## Plasma bile acids after sleeve gastrectomy versus sham surgery in mice lacking intestinal Fgf15

Mice with tamoxifen-induced deletion of Fgf15 in intestinal epithelium were fed a 60% high-fat diet and given either a vertical sleeve gastrectomy or a sham operation. Plasma bile acids were compared between the two surgeries. Without intestinal Fgf15 the liver loses a key postprandial signal that normally restrains bile acid synthesis.

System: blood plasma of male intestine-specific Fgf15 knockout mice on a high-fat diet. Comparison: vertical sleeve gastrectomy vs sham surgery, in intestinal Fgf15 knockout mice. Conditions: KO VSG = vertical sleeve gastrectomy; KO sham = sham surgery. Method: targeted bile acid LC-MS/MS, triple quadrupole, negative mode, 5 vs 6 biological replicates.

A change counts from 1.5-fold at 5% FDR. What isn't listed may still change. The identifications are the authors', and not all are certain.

Of 24 compounds compared, 4 were higher and none lower in “KO VSG” than in “KO sham”.

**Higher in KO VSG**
Cholic acid: 14x, q=0.007; omega-Muricholic acid: 10x, q=0.007; beta-Muricholic acid: 7.1x, q=0.007; Tauro-alpha-muricholic acid: 3.9x, q=0.02.

The increases are mostly in unconjugated bile acids: cholic acid and the beta- and omega-muricholic acids, alongside tauro-alpha-muricholic acid. Omega-muricholic acid arises from bacterial epimerization of beta-muricholic acid in the gut, so the changes may partly reflect altered intestinal microbial processing after surgery. Gastrectomy also changes food intake and body weight, which can influence bile acid levels.